Mus musculus Lactb Serine beta-lactamase-like protein LACTB, mitochondrial (entries 1 to 165 of 331)

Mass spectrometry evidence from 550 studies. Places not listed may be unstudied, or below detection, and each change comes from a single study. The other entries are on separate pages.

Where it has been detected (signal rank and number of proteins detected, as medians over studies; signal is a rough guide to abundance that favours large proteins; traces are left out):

• kidney tubules: #590 of 6100 (2 studies, 560 to 610)
• liver-recruited macrophages: #690 of 4600 (1 study)
• mini-oocytes: #820 of 6000 (1 study)
• marginal zone B cells: #740 of 4900 (1 study)
• splenic marginal zone B cells: #740 of 4900 (1 study)
• kidney: #810 of 5100 (27 studies, middle half 720 to 1000)
• primary hepatocytes: #830 of 4900 (2 studies, 790 to 870)
• late 2-cell embryo: #930 of 5200 (2 studies, 850 to 1000)
• B cells: #1100 of 6000 (3 studies, 840 to 1200)
• 4-cell embryo: #820 of 3600 (2 studies, 770 to 860)
• liver: #940 of 4800 (89 studies, middle half 740 to 1100)
• hepatocytes: #870 of 3900 (5 studies, 470 to 1300)
• MH22a cells: #1100 of 6300 (1 study)
• spleen B cells: #1100 of 5900 (2 studies)
• 8-cell embryo: #900 of 3900 (2 studies, 720 to 1100)
• MII oocytes: #1000 of 5200 (3 studies, 830 to 1100)
• late 1-cell embryo: #1100 of 5200 (2 studies, 940 to 1200)
• Hoxb8-derived macrophages: #1100 of 5100 (2 studies, 770 to 1400)
• kidney cortex: #620 of 1700 (1 study)
• spinal cord macrophages: #1400 of 8400 (1 study)
• muscle: #930 of 3500 (2 studies, 720 to 1100)
• bone marrow-derived dendritic cells: #880 of 2900 (2 studies, 780 to 970)
• bone marrow-derived dendritic cells (Mus musculus with Murine coronavirus): #830 of 2600 (1 study)
• full-grown oocytes: #1000 of 3800 (2 studies, 810 to 1200)
• cardiomyocytes: #1000 of 3900 (2 studies, 950 to 1100)
• macrophages: #1300 of 5500 (2 studies)
• morula: #1100 of 4300 (2 studies, 790 to 1500)
• oocytes and preimplantation embryos: #900 of 2600 (1 study)
• thalamus: #1700 of 8800 (1 study)
• bone marrow inflammatory monocytes: #1500 of 6700 (1 study)
• N9 microglia: #1500 of 6300 (1 study)
• B16 cells: #1400 of 5600 (1 study)
• osteoclasts: #1100 of 3400 (1 study)
• microglia: #1500 of 5600 (10 studies, middle half 1300 to 2000)
• quadriceps muscle: #1100 of 3100 (3 studies, 780 to 1400)
• activated B cells: #1700 of 7800 (2 studies, 1500 to 2000)
• striatum: #1500 of 5700 (7 studies, 1200 to 1800)
• fibroblasts: #1700 of 7900 (1 study)
• 2-cell embryo: #940 of 2200 (1 study)
• cortex: #1300 of 4200 (3 studies, 1300 to 1600)
• gastric epithelial cells: #1300 of 4400 (1 study)
• cerebral cortex: #1600 of 6500 (10 studies, middle half 1500 to 1900)
• heart left ventricle: #1500 of 5000 (3 studies, 1500 to 1700)
• sperm: #1300 of 4200 (3 studies, 1200 to 2500)
• heart: #1400 of 4400 (23 studies, middle half 1100 to 1900)
• forebrain: #1800 of 7600 (1 study)
• peritoneal macrophages: #1700 of 6800 (1 study)
• colon epithelial cells: #1800 of 7300 (2 studies, 1400 to 2200)
• gastrocnemius muscle: #1300 of 3800 (4 studies, 1200 to 1600)
• blastocyst: #1400 of 4200 (3 studies, 970 to 1400)
• splenic red pulp macrophages: #1700 of 6400 (1 study)
• Hepa 1-6 cells: #2000 of 7800 (1 study)
• forebrain excitatory neurons: #1600 of 4700 (1 study)
• oocytes: #1200 of 2800 (6 studies, 370 to 1600)
• cultured microglia: #2000 of 7000 (1 study)
• colon epithelium (Mus musculus with Citrobacter rodentium): #1900 of 6300 (1 study)
• bone marrow-derived macrophages: #1800 of 5600 (10 studies, middle half 1500 to 2100)
• lineage-negative bone marrow cells: #1500 of 4000 (1 study)
• testis: #2000 of 6600 (6 studies, 1200 to 2300)
• hippocampus: #1700 of 4800 (31 studies, middle half 1400 to 2200)
• tendon: #1200 of 2300 (1 study)
• IMG microglial cells: #2200 of 7700 (2 studies, 1600 to 2700)
• lymph node T cells: #2100 of 7000 (1 study)
• astrocytes: #2100 of 6800 (2 studies, 910 to 3200)
• alveolar macrophages: #1600 of 4000 (1 study)
• skeletal muscle: #1500 of 3600 (11 studies, middle half 1300 to 2100)
• spleen: #2000 of 6600 (11 studies, middle half 1800 to 2600)
• blood progenitor cells: #2300 of 8300 (1 study)
• left ventricle: #1800 of 4800 (5 studies, 1100 to 2100)
• frontal cortex: #1900 of 5400 (2 studies, 1300 to 2500)
• T cells: #2000 of 6100 (3 studies, 1400 to 4000)
• diaphragm: #2000 of 6100 (1 study)
• podocytes: #2200 of 7400 (1 study)
• RAW264.7 cells (Mus musculus with Streptococcus suis): #1400 of 2800 (1 study)
• cortical GFP-negative cells: #1600 of 3900 (2 studies, 1600 to 1700)
• prefrontal cortex: #2000 of 5600 (4 studies, 930 to 2200)
• Purkinje cells: #1400 of 2600 (1 study)
• 1-cell embryo: #1300 of 2500 (1 study)
• peritoneal exudate cells: #1800 of 4700 (1 study)
• bone marrow monocytes: #1700 of 4100 (1 study)
• preosteoclasts: #2000 of 5600 (1 study)
• brain: #2000 of 5100 (41 studies, middle half 1500 to 2200)
• C2C12 myotubes: #1700 of 3600 (3 studies, 860 to 2500)
• cultured hippocampal neurons: #1800 of 4400 (1 study)
• naive CD4+ T cells: #1800 of 4200 (2 studies, 1400 to 2200)
• naive CD8+ T cells: #1900 of 4700 (2 studies, 1800 to 2100)
• cerebellum: #2100 of 5500 (7 studies, 1000 to 2500)
• spinal cord stem cell cultures: #2000 of 4900 (1 study)
• BV-2 cells: #2200 of 6200 (3 studies, 2100 to 2300)
• neural retina: #2200 of 6200 (2 studies, 2000 to 2400)
• right ventricle: #2000 of 4900 (3 studies, 1800 to 2200)
• activated CD4+ T cells: #1900 of 4600 (2 studies, 1700 to 2200)
• hepatoma cells: #2700 of 8600 (1 study)
• glomerulus: #1900 of 4200 (3 studies, 1300 to 2000)
• medial prefrontal cortex: #1400 of 2400 (1 study)
• hypothalamus: #2400 of 6300 (5 studies, 710 to 3900)
• RAW264.7 cells: #2200 of 5100 (4 studies, 1200 to 3000)
• bone marrow-derived macrophages (Mus musculus with Mycobacterium avium): #1400 of 2100 (1 study)
• immortalized bone marrow-derived macrophages: #2000 of 4400 (5 studies, 520 to 3100)
• paw skin: #2600 of 6900 (2 studies, 2500 to 2600)
• soleus muscle: #2200 of 4900 (4 studies, 2000 to 3200)
• hematopoietic progenitor cells: #2500 of 6600 (1 study)
• intestinal epithelial cells: #2700 of 7300 (1 study)
• gonadal white adipocytes: #2800 of 7600 (1 study)
• cancer-associated fibroblasts: #2300 of 5500 (1 study)
• E0771 cells: #2400 of 6000 (1 study)
• lung neutrophils: #2100 of 4200 (1 study)
• peritoneal mast cells: #2200 of 4700 (1 study)
• retina: #2200 of 4600 (8 studies, middle half 1800 to 2600)
• CD4+ T cells: #2700 of 7100 (7 studies, 1300 to 3500)
• tibialis anterior muscle: #1800 of 3000 (1 study)
• AML cells: #2400 of 5600 (1 study)
• spinal cord: #2300 of 5300 (2 studies, 2200 to 2500)
• MutuDC cells: #2600 of 6400 (1 study)
• brown adipose tissue: #2300 of 4700 (8 studies, middle half 1900 to 2400)
• B16-F10 cells: #2900 of 7400 (1 study)
• gonadal adipose tissue: #2700 of 6400 (1 study)
• round spermatids: #2600 of 6100 (2 studies, 2500 to 2700)
• J774A.1 cells: #2600 of 5900 (1 study)
• CD8+ T cells: #2800 of 6700 (11 studies, middle half 1900 to 3400)
• BMA3.1A7 cells: #2500 of 5500 (1 study)
• kidney glomerulus: #3200 of 8800 (1 study)
• bone marrow: #3000 of 7600 (2 studies, 2200 to 3700)
• cortical neurons: #2600 of 6000 (5 studies, 2000 to 3700)
• large intestine: #2900 of 7300 (1 study)
• natural killer cells: #2300 of 4600 (2 studies, 2100 to 2500)
• rectus femoris muscle: #1800 of 2700 (1 study)
• Hoxb8-derived neutrophils: #2200 of 3900 (1 study)
• spleen T cells: #2000 of 3300 (1 study)
• adipose tissue: #2800 of 6500 (1 study)
• Th2 cells: #3000 of 7200 (2 studies, 2600 to 3300)
• lung: #2700 of 5800 (15 studies, middle half 1900 to 3700)
• brain endothelial cells: #2500 of 4900 (4 studies, 1900 to 3900)
• pancreatic cancer cells: #3000 of 7100 (1 study)
• mixed forebrain culture: #2100 of 3300 (1 study)
• Paneth cells (Mus musculus with Salmonella enterica): #2400 of 4600 (1 study)
• glomeruli: #3600 of 9700 (1 study)
• epididymal white adipose tissue: #2700 of 5500 (4 studies, 2300 to 3700)
• hippocampal neurons: #3100 of 7300 (2 studies, 2900 to 3300)
• immortalized macrophages: #2600 of 4900 (1 study)
• muscle-tendon junction: #2100 of 3400 (1 study)
• iKras PDAC cells: #2600 of 5100 (1 study)
• skin: #2700 of 5400 (2 studies, 1400 to 4000)
• visceral adipose tissue: #3500 of 8700 (1 study)
• Y1 cells: #2300 of 3400 (1 study)
• primary neurons: #3700 of 9200 (1 study)
• subcutaneous adipose tissue: #3600 of 8700 (1 study)
• right atrium: #2900 of 5500 (2 studies, 2100 to 3700)
• embryonic fibroblasts: #3200 of 6600 (14 studies, middle half 2900 to 3700)
• left atrium: #2900 of 5300 (2 studies, 2000 to 3800)
• lung fibroblasts: #3300 of 7100 (1 study)
• ML-1 cells: #3300 of 7000 (1 study)
• cortical cultures (Mus musculus with Human alphaherpesvirus 1): #2600 of 4100 (1 study)
• brainstem: #2300 of 3300 (1 study)
• blood basophils: #2500 of 3700 (1 study)
• subcutaneous white adipose tissue: #3400 of 7100 (2 studies, 3100 to 3700)
• kidney medullary cells: #2600 of 4200 (1 study)
• glomerular endothelial cells: #2600 of 4000 (1 study)
• sciatic nerve: #3300 of 6700 (4 studies, 1800 to 3700)
• jejunum: #3600 of 7600 (2 studies, 3300 to 3800)
• Paneth cells: #2800 of 4600 (1 study)
• lung tumor: #3100 of 5500 (1 study)
• blood myeloid cells: #3200 of 6000 (1 study)
• cortical cultures: #2700 of 4200 (1 study)
• mast cells: #3400 of 6600 (1 study)